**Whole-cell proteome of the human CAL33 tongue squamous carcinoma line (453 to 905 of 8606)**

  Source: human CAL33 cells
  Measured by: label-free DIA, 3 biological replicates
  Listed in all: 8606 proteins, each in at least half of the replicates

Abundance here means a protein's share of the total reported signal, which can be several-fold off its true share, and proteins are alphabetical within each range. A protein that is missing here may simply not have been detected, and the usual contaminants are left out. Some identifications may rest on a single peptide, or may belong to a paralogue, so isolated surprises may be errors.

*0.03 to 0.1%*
gene_name,name
ABCE1,ATP-binding cassette sub-family E member 1
ACO2,"Aconitate hydratase, mitochondrial"
ACTR3,Actin-related protein 3
AHNAK,Neuroblast differentiation-associated protein AHNAK
AKR1B10,Aldo-keto reductase family 1 member B10
ANXA11,Annexin A11
ANXA7,Annexin A7
APEX1,DNA repair nuclease/redox regulator APEX1
ASS1,Argininosuccinate synthase
ATIC,Bifunctional purine biosynthesis protein ATIC
BZW2,eIF5-mimic protein 1
CAND1,Cullin-associated NEDD8-dissociated protein 1
CAST,Calpastatin
CAV2,Caveolin-2
CBR1,Carbonyl reductase [NADPH] 1
CDC42,Cell division control protein 42 homolog
CMPK1,UMP-CMP kinase
CNBP,CCHC-type zinc finger nucleic acid binding protein
COTL1,Coactosin-like protein
COX5B,"Cytochrome c oxidase subunit 5B, mitochondrial"
CS,"Citrate synthase, mitochondrial"
CSDE1,Cold shock domain-containing protein E1
CYB5R3,NADH-cytochrome b5 reductase 3
DARS1,"Aspartate--tRNA ligase, cytoplasmic"
DDX50,ATP-dependent RNA helicase DDX50
DLD,"Dihydrolipoyl dehydrogenase, mitochondrial"
DNAJA1,DnaJ homolog subfamily A member 1
DNAJB1,DnaJ homolog subfamily B member 1
DNMT1,DNA (cytosine-5)-methyltransferase 1
DSTN,Destrin
DUT,"Deoxyuridine 5'-triphosphate nucleotidohydrolase, mitochondrial"
EDF1,Endothelial differentiation-related factor 1
EFHD1,EF-hand domain-containing protein D1
EIF2S1,Eukaryotic translation initiation factor 2 subunit 1
EIF2S2,Eukaryotic translation initiation factor 2 subunit 2
EIF3D,Eukaryotic translation initiation factor 3 subunit D
ELAVL1,ELAV-like protein 1
EPB41L1,Band 4.1-like protein 1
ERP29,Endoplasmic reticulum resident protein 29
ETF1,Eukaryotic peptide chain release factor subunit 1
FAU,40S ribosomal protein S30
FBL,rRNA 2'-O-methyltransferase fibrillarin
FDX1,"Adrenodoxin, mitochondrial"
FKBP4,Peptidyl-prolyl cis-trans isomerase FKBP4
GET3,ATPase GET3
GLDC,"Glycine dehydrogenase (decarboxylating), mitochondrial"
GLRX3,Glutaredoxin-3
GMPS,GMP synthase [glutamine-hydrolyzing]
GSS,Glutathione synthetase
H2AC21,Histone H2A type 2-B
HDLBP,"High density lipoprotein binding protein (Vigilin), isoform CRA_a"
HINT1,Adenosine 5'-monophosphoramidase HINT1
HM13,Signal peptide peptidase
HMGN3,High mobility group nucleosome-binding domain-containing protein 3
HNRNPUL2,Heterogeneous nuclear ribonucleoprotein U-like protein 2
ILF2,Interleukin enhancer-binding factor 2
ITGA2,Integrin alpha-2
KHDRBS1,"KH domain-containing, RNA-binding, signal transduction-associated protein 1"
KIF5B,Kinesin-1 heavy chain
LAMP2,Lysosome-associated membrane glycoprotein 2
LMAN2,Vesicular integral-membrane protein VIP36
LMNB1,Lamin-B1
LPA,Apolipoprotein(a)
MATR3,Matrin-3
MTAP,S-methyl-5'-thioadenosine phosphorylase
NASP,Nuclear autoantigenic sperm protein
NHERF1,Na(+)/H(+) exchange regulatory cofactor NHE-RF1
NID1,Nidogen-1
NUDC,Nuclear migration protein nudC
NUP93,Nuclear pore complex protein Nup93
PACSIN3,Protein kinase C and casein kinase substrate in neurons protein 3
PAFAH1B2,Platelet-activating factor acetylhydrolase IB subunit alpha2
PAK2,Serine/threonine-protein kinase PAK 2
PCK2,"Phosphoenolpyruvate carboxykinase [GTP], mitochondrial"
PDCD10,Programmed cell death protein 10
PDIA4,Protein disulfide-isomerase A4
PDLIM1,PDZ and LIM domain protein 1
PGLS,6-phosphogluconolactonase
PIH1D1,PIH1 domain-containing protein 1
PLS3,Plastin-3
POLL,DNA polymerase lambda
PRMT1,Protein arginine N-methyltransferase 1
PRMT7,Protein arginine N-methyltransferase 7
PSMA2,Proteasome subunit alpha type-2
PSMA6,Proteasome subunit alpha type-6
PSMB2,Proteasome subunit beta type-2
PSMD7,26S proteasome non-ATPase regulatory subunit 7
RAB1B,Ras-related protein Rab-1B
RARS1,"Arginine--tRNA ligase, cytoplasmic"
RASGRP1,RAS guanyl-releasing protein 1
RBM39,RNA-binding protein 39
RHOC,Rho-related GTP-binding protein RhoC
RIC1,Guanine nucleotide exchange factor subunit RIC1
RNPEP,Aminopeptidase B
RPL34,Large ribosomal subunit protein eL34
RPL36,Large ribosomal subunit protein eL36
RRP12,RRP12-like protein
RTN4,Reticulon-4
RTRAF,"RNA transcription, translation and transport factor protein"
SEPTIN7,Septin-7
SF3B2,Splicing factor 3B subunit 2
SFXN1,Sideroflexin-1
SLC1A5,Neutral amino acid transporter B(0)
SMC1A,Structural maintenance of chromosomes protein 1A
SNRPA,U1 small nuclear ribonucleoprotein A
SNRPD2,Small nuclear ribonucleoprotein Sm D2
SNRPG,Small nuclear ribonucleoprotein G
SSB,Lupus La protein
STMN1,Stathmin
STT3A,Dolichyl-diphosphooligosaccharide--protein glycosyltransferase subunit STT3A
TALDO1,Transaldolase
TBCA,Tubulin-specific chaperone A
TCEA1,Transcription elongation factor A protein 1
TLN1,Talin-1
TMX1,Thioredoxin-related transmembrane protein 1
TUBA3C/TUBA3D,Tubulin alpha-3C chain
TUFT1,Tuftelin
UBE2K,Ubiquitin-conjugating enzyme E2 K
UQCRC2,"Cytochrome b-c1 complex subunit 2, mitochondrial"
USP5,Ubiquitin carboxyl-terminal hydrolase 5
WDR1,WD repeat-containing protein 1
YARS1,"Tyrosine--tRNA ligase, cytoplasmic"

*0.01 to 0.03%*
gene,name
ABRACL,Costars family protein ABRACL
ACAT1,"Acetyl-CoA acetyltransferase, mitochondrial"
ACLY,ATP-citrate synthase
ACP1,Low molecular weight phosphotyrosine protein phosphatase
ACTR2,Actin-related protein 2
ADH5,Alcohol dehydrogenase class-3
ADK,Adenosine kinase
ADSS2,Adenylosuccinate synthetase isozyme 2
AHSA1,Activator of 90 kDa heat shock protein ATPase homolog 1
AIMP1,Aminoacyl tRNA synthase complex-interacting multifunctional protein 1
AIMP2,Aminoacyl tRNA synthase complex-interacting multifunctional protein 2
AK2,"Adenylate kinase 2, mitochondrial"
AK3,"GTP:AMP phosphotransferase AK3, mitochondrial"
AMOTL2,Angiomotin-like protein 2
ANKLE2,Ankyrin repeat and LEM domain-containing protein 2
ANLN,Anillin
ANXA13,Annexin A13
ANXA3,Annexin A3
ANXA8L1,Annexin A8-like protein 1
APRT,Adenine phosphoribosyltransferase
ARCN1,Coatomer subunit delta
ARF4,ADP-ribosylation factor 4
ARHGDIA,Rho GDP-dissociation inhibitor 1
ARIH1,E3 ubiquitin-protein ligase ARIH1
ARL6IP1,ADP-ribosylation factor-like protein 6-interacting protein 1
ARPC1B,Actin-related protein 2/3 complex subunit 1B
ARPC3,Actin-related protein 2/3 complex subunit 3
ARPC4,Actin-related protein 2/3 complex subunit 4
ARPC5L,Actin-related protein 2/3 complex subunit 5-like protein
ASNS,Asparagine synthetase [glutamine-hydrolyzing]
ATP5F1C,"ATP synthase F(1) complex subunit gamma, mitochondrial"
ATP5MF-PTCD1,ATP5MF-PTCD1 readthrough
ATXN2L,Ataxin-2-like protein
BASP1,Brain acid soluble protein 1
BCLAF1,Bcl-2-associated transcription factor 1
BLVRB,Flavin reductase (NADPH)
BOP1,Ribosome biogenesis protein BOP1
BRAT1,Integrator complex assembly factor BRAT1
BSG,Basigin
BTF3L4,Transcription factor BTF3 homolog 4
BUB3,Mitotic checkpoint protein BUB3
CALU,Calumenin
CAP1,Adenylyl cyclase-associated protein 1
CAPNS1,Calpain small subunit 1
CAPRIN1,Caprin-1
CARHSP1,Calcium-regulated heat-stable protein 1
CD59,CD59 glycoprotein
CD63,CD63 antigen
CD9,CD9 antigen
CDC37,Hsp90 co-chaperone Cdc37
CDH1,Cadherin-1
CDK1,Cyclin-dependent kinase 1
CDV3,Protein CDV3 homolog
CERS4,Ceramide synthase 4
CHD4,DNA helicase
CHLSN,Protein cholesin
CHMP4B,Charged multivesicular body protein 4b
CIRBP,Cold-inducible RNA-binding protein
CKAP4,Cytoskeleton-associated protein 4
CLNS1A,Methylosome subunit pICln
CLPTM1,Putative lipid scramblase CLPTM1
CLTB,Clathrin light chain B
CLUH,Clustered mitochondria protein homolog
CNDP2,Cytosolic non-specific dipeptidase
COPA,Coatomer subunit alpha
COPB2,Coatomer subunit beta'
COPG1,Coatomer subunit gamma-1
CORO1B,Coronin-1B
CORO1C,Coronin-1C
COX6B1,Cytochrome c oxidase subunit 6B1
CPSF6,Cleavage and polyadenylation specificity factor subunit 6
CRIP2,Cysteine-rich protein 2
CSNK2B,Casein kinase II subunit beta
CTBP1,C-terminal-binding protein 1
CTPS1,CTP synthase 1
CTSB,Cathepsin B
CTTN,Src substrate cortactin
CYC1,"Cytochrome c1, heme protein, mitochondrial"
CYCS,Cytochrome c
CYFIP1,Cytoplasmic FMR1-interacting protein 1
CYRIB,CYFIP-related Rac1 interactor B
CYTH4,Cytohesin-4
DAD1,Dolichyl-diphosphooligosaccharide--protein glycosyltransferase subunit DAD1
DAZAP1,DAZ-associated protein 1
DBI,Acyl-CoA-binding protein
DBNL,Drebrin-like protein
DCTPP1,dCTP pyrophosphatase 1
DDX1,ATP-dependent RNA helicase DDX1
DDX39A,ATP-dependent RNA helicase DDX39A
DDX6,Probable ATP-dependent RNA helicase DDX6
DERL1,Derlin-1
DHX15,ATP-dependent RNA helicase DHX15
DLST,"Dihydrolipoyllysine-residue succinyltransferase component of 2-oxoglutarate dehydrogenase complex, mitochondrial"
DNM1L,Dynamin-1-like protein
DNM2,Dynamin-2
DSG2,Desmoglein-2
DSP,Desmoplakin
ECHS1,"Enoyl-CoA hydratase, mitochondrial"
ECI1,"Enoyl-CoA delta isomerase 1, mitochondrial"
EFHD2,EF-hand domain-containing protein D2
EHD1,EH domain-containing protein 1
EHD4,EH domain-containing protein 4
EIF1AY,"Eukaryotic translation initiation factor 1A, Y-chromosomal"
EIF2A,Eukaryotic translation initiation factor 2A
EIF3H,Eukaryotic translation initiation factor 3 subunit H
EIF3I,Eukaryotic translation initiation factor 3 subunit I
EIF3K,Eukaryotic translation initiation factor 3 subunit K
EIF3L,Eukaryotic translation initiation factor 3 subunit L
EIF4A3,Eukaryotic initiation factor 4A-III
EIF4E,Eukaryotic translation initiation factor 4E
EIF6,Eukaryotic translation initiation factor 6
ELOC,Elongin-C
EMC1,ER membrane protein complex subunit 1
EMD,Emerin
EMG1,Ribosomal RNA small subunit methyltransferase NEP1
ERAP2,Endoplasmic reticulum aminopeptidase 2
EWSR1,RNA-binding protein EWS
FARSB,Phenylalanine--tRNA ligase beta subunit
FBXO6,F-box only protein 6
FEN1,Flap endonuclease 1
FH,"Fumarate hydratase, mitochondrial"
FUBP3,Far upstream element-binding protein 3
FUS,RNA-binding protein FUS
GCLM,Glutamate--cysteine ligase regulatory subunit
GFUS,GDP-L-fucose synthase
GGCT,Gamma-glutamylcyclotransferase
GNB2,Guanine nucleotide-binding protein G(I)/G(S)/G(T) subunit beta-2
GPC1,Glypican-1
GSR,"Glutathione reductase, mitochondrial"
GTF2I,General transcription factor II-I
H1-2,Histone H1.2
H3C1,Histone H3.1
H3C15,Histone H3.2
HADHA,"Trifunctional enzyme subunit alpha, mitochondrial"
HDGFL2,Hepatoma-derived growth factor-related protein 2
HMGB2,High mobility group protein B2
HMGB3,High mobility group protein B3
HMGCS1,"Hydroxymethylglutaryl-CoA synthase, cytoplasmic"
HMOX2,Heme oxygenase 2
HPRT1,Hypoxanthine-guanine phosphoribosyltransferase
HSD17B4,Peroxisomal multifunctional enzyme type 2
HSP90AB4P,Putative heat shock protein HSP 90-beta 4
IARS1,"Isoleucine--tRNA ligase, cytoplasmic"
IDI1,Isopentenyl-diphosphate Delta-isomerase 1
IFIT3,Interferon-induced protein with tetratricopeptide repeats 3
IMMT,MICOS complex subunit MIC60
IPO7,Importin-7
ITGB1,Integrin beta-1
JPT1,Jupiter microtubule associated homolog 1
KIF5A,Kinesin heavy chain isoform 5A
KIF5C,Kinesin heavy chain isoform 5C
KPNA2,Importin subunit alpha-1
KTN1,Kinectin
LAMP1,Lysosome-associated membrane glycoprotein 1
LARP1,La-related protein 1
LCLAT1,Lysocardiolipin acyltransferase 1
LRRC47,Leucine-rich repeat-containing protein 47
LSR,Lipolysis-stimulated lipoprotein receptor
LSS,Lanosterol synthase
LTA4H,Leukotriene A-4 hydrolase
LYPLA1,Acyl-protein thioesterase 1
LYPLA2,Acyl-protein thioesterase 2
MAGOH/MAGOHB,Protein mago nashi homolog
MAP2K1,Dual specificity mitogen-activated protein kinase kinase 1
MAP4,Microtubule-associated protein
MAPK1,Mitogen-activated protein kinase 1
MAPRE1,Microtubule-associated protein RP/EB family member 1
MCM2,DNA replication licensing factor MCM2
MCM3,DNA replication licensing factor MCM3
MCM4,DNA replication licensing factor MCM4
MRPL12,Large ribosomal subunit protein bL12m
MRTO4,mRNA turnover protein 4 homolog
MSN,Moesin
MT-CO2,Cytochrome c oxidase subunit 2
MTHFD1,"C-1-tetrahydrofolate synthase, cytoplasmic"
MTPN,Myotrophin
MVP,Major vault protein
MYO1B,Unconventional myosin-Ib
NAA50,N-alpha-acetyltransferase 50
NADK2,"NAD kinase 2, mitochondrial"
NAMPT,Nicotinamide phosphoribosyltransferase
NANS,N-acetylneuraminate-9-phosphate synthase
NARS1,"Asparagine--tRNA ligase, cytoplasmic"
NCAPG,Condensin complex subunit 3
NDRG1,Protein NDRG1
NDUFA4,Cytochrome c oxidase subunit NDUFA4
NEDD8,Ubiquitin-like protein NEDD8
NFS1,Cysteine desulfurase
NMT1,Glycylpeptide N-tetradecanoyltransferase 1
NOP2,28S rRNA (cytosine(4447)-C(5))-methyltransferase
NPEPPS,Puromycin-sensitive aminopeptidase
NUDT21,Cleavage and polyadenylation specificity factor subunit 5
NUDT5,ADP-sugar pyrophosphatase
OGDH,2-oxoglutarate dehydrogenase complex component E1
OSTF1,Osteoclast-stimulating factor 1
PABPC4,Polyadenylate-binding protein 4
PAK4,Serine/threonine-protein kinase PAK 4
PARP1,Poly [ADP-ribose] polymerase 1
PCYT1A,Choline-phosphate cytidylyltransferase A
PDAP1,28 kDa heat- and acid-stable phosphoprotein
PDCD5,Programmed cell death protein 5
PDCD6,Programmed cell death protein 6
PDLIM5,PDZ and LIM domain protein 5
PFKP,"ATP-dependent 6-phosphofructokinase, platelet type"
PGRMC1,Membrane-associated progesterone receptor component 1
PHF6,PHD finger protein 6
PKP2,Plakophilin-2
PLIN3,Perilipin-3
PLP2,Proteolipid protein 2
PMM2,Phosphomannomutase 2
POLE,DNA polymerase epsilon catalytic subunit A
POR,NADPH--cytochrome P450 reductase
POTEJ,POTE ankyrin domain family member J
PPIAL4C,Peptidyl-prolyl cis-trans isomerase A-like 4C
PPP1CB,Serine/threonine-protein phosphatase PP1-beta catalytic subunit
PRDX4,Peroxiredoxin-4
PRPF19,Pre-mRNA-processing factor 19
PRRC2C,Protein PRRC2C
PSMA1,Proteasome subunit alpha type-1
PSMB5,Proteasome subunit beta type-5
PSMB7,Proteasome subunit beta type-7
PSMC4,26S proteasome regulatory subunit 6B
PSMC5,26S proteasome regulatory subunit 8
PSMC6,26S proteasome regulatory subunit 10B
PSMD11,26S proteasome non-ATPase regulatory subunit 11
PSMD13,26S proteasome non-ATPase regulatory subunit 13
PSME2,Proteasome activator complex subunit 2
PSMF1,Proteasome inhibitor PI31 subunit
PTPA,Serine/threonine-protein phosphatase 2A activator
QARS1,Glutamine--tRNA ligase
RAB10,Ras-related protein Rab-10
RAB14,Ras-related protein Rab-14
RAB2A,Ras-related protein Rab-2A
RAC2,Ras-related C3 botulinum toxin substrate 2
RALY,RNA-binding protein Raly
RAP1B,Ras-related protein Rap-1b
RBM14,RNA-binding protein 14
RBMX,"RNA-binding motif protein, X chromosome"
RMDN1,Regulator of microtubule dynamics protein 1
RNPEPL1,Aminopeptidase RNPEPL1
RPL36A,Large ribosomal subunit protein eL42
RPL36AL,Ribosomal protein eL42-like
RPRD1B,Regulation of nuclear pre-mRNA domain-containing protein 1B
RPS15,Small ribosomal subunit protein uS19
RPS26,Small ribosomal subunit protein eS26
RRBP1,Ribosome-binding protein 1
RTCB,RNA-splicing ligase RtcB homolog
SAFB,Scaffold attachment factor B1
SAR1B,Small COPII coat GTPase SAR1B
SARNP,SAP domain-containing ribonucleoprotein
SARS1,"Serine--tRNA ligase, cytoplasmic"
SCP2,Sterol carrier protein 2
SDC1,Syndecan-1
SDHA,"Succinate dehydrogenase [ubiquinone] flavoprotein subunit, mitochondrial"
SDHB,"Succinate dehydrogenase [ubiquinone] iron-sulfur subunit, mitochondrial"
SEC11A,Signal peptidase complex catalytic subunit SEC11A
SEC23A,Protein transport protein Sec23A
SEC24A,Protein transport protein Sec24A
SEC24C,Protein transport protein Sec24C
SEC61G,Protein transport protein Sec61 subunit gamma
SERPINH1,Serpin H1
SF3A1,Splicing factor 3A subunit 1
SF3B1,Splicing factor 3B subunit 1
SF3B3,Splicing factor 3B subunit 3
SF3B6,Splicing factor 3B subunit 6
SH3BGRL3,SH3 domain-binding glutamic acid-rich-like protein 3
SH3GL1,Endophilin-A2
SLC25A12,"Electrogenic aspartate/glutamate antiporter SLC25A12, mitochondrial"
SLC2A1,"Solute carrier family 2, facilitated glucose transporter member 1"
SMS,Spermine synthase
SNRNP70,U1 small nuclear ribonucleoprotein 70 kDa
SNRPB,Small nuclear ribonucleoprotein-associated proteins B and B'
SNRPD3,Small nuclear ribonucleoprotein Sm D3
SPTAN1,"Spectrin alpha chain, non-erythrocytic 1"
SPTBN1,"Spectrin beta chain, non-erythrocytic 1"
SQSTM1,Sequestosome-1
SRM,Spermidine synthase
SRP14,Signal recognition particle 14 kDa protein
SRP9,Signal recognition particle 9 kDa protein
SRSF10,Serine/arginine-rich splicing factor 10
SRSF9,Serine/arginine-rich splicing factor 9
SSR4,Translocon-associated protein subunit delta
SSRP1,FACT complex subunit SSRP1
STAU1,Double-stranded RNA-binding protein Staufen homolog 1
STK24,Serine/threonine-protein kinase 24
STOM,Stomatin
STRAP,Serine-threonine kinase receptor-associated protein
SUB1,Activated RNA polymerase II transcriptional coactivator p15
SUMO1,Small ubiquitin-related modifier 1
SUPT16H,FACT complex subunit SPT16
TARS1,"Threonine--tRNA ligase 1, cytoplasmic"
TBC1D2,TBC1 domain family member 2A
TBRG4,FAST kinase domain-containing protein 4
TCOF1,Treacle protein
TFG,Protein TFG
THRAP3,Thyroid hormone receptor-associated protein 3
TIPRL,TIP41-like protein
TJP2,Tight junction protein 2
TMCO1,Calcium load-activated calcium channel
TMEM33,Transmembrane protein 33
TMSB4X,Thymosin beta-4
TNKS1BP1,182 kDa tankyrase-1-binding protein
TNPO1,Transportin-1
TOMM20,Mitochondrial import receptor subunit TOM20 homolog
TOMM34,Mitochondrial import receptor subunit TOM34
TOMM40,Mitochondrial import receptor subunit TOM40 homolog
TOMM70,Mitochondrial import receptor subunit TOM70
TRIP6,Thyroid receptor-interacting protein 6
TSN,Translin
TTLL12,Tubulin--tyrosine ligase-like protein 12
TUBB2A,Tubulin beta-2A chain
TXNDC12,Thioredoxin domain-containing protein 12
TXNDC5,Thioredoxin domain-containing protein 5
U2AF1,Splicing factor U2AF 35 kDa subunit
UBA1,Ubiquitin-like modifier-activating enzyme 1
UBE2C,Ubiquitin-conjugating enzyme E2 C
UBE2D2,Ubiquitin-conjugating enzyme E2 D2
UBE2M,NEDD8-conjugating enzyme Ubc12
UGDH,UDP-glucose 6-dehydrogenase
UPF1,Regulator of nonsense transcripts 1
UQCRQ,Cytochrome b-c1 complex subunit 8
USO1,General vesicular transport factor p115
USP7,Ubiquitin carboxyl-terminal hydrolase 7
VAV2,Guanine nucleotide exchange factor VAV2
WDR5,WD repeat-containing protein 5
XPO1,Exportin-1
XRN2,5'-3' exoribonuclease 2
YWHAH,14-3-3 protein eta
ZC3HAV1,Zinc finger CCCH-type antiviral protein 1
ZNF140,Zinc finger protein 140
ZNF207,BUB3-interacting and GLEBS motif-containing protein ZNF207